Chlamydomonas reinhardtii ribose-phosphate diphosphokinase (CHLRE_09g394550v5)

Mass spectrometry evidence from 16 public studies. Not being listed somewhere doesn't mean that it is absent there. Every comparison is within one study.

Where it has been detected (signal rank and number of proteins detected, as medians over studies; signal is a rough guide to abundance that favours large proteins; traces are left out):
- cultured cells — rank 740 of 2700 (16 studies, middle half 620 to 910)

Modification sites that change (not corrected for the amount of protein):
- S11 phosphorylation (CHLRE_09g394550v5): high light for 24 h vs normal light [Chlamydomonas reinhardtii cells grown photoautotrophically in TP medium (strains CC-124, CC-125 and CC-4375 IFT46::YFP)]: 1.6x lower (n=12)
- T12 phosphorylation (CHLRE_09g394550v5): PetD ΔN vs wild type [Chlamydomonas reinhardtii cells]: 3x lower (n=4)